**TGGT1_200240 microneme protein MIC17B in Toxoplasma gondii**

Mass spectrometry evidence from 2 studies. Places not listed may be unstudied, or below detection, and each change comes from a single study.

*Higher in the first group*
* iron depletion (deferoxamine) vs control, in Toxoplasma gondii GT1 tachyzoites purified from infected human foreskin fibroblast cultures: 2.5x (n=3)
* 1% oxygen vs 21% oxygen, in parasites with wild-type TgPRO, in Toxoplasma gondii tachyzoites (RH dKU80 background) complemented with TgPRO, grown in human fibroblasts and isolated: 1.7x (n=3)
* 1% oxygen vs 21% oxygen, in parasites with RNA-binding-deficient TgPRO mutant, in Toxoplasma gondii tachyzoites (RH dKU80 background) complemented with TgPRO, grown in human fibroblasts and isolated: 1.4x (n=3)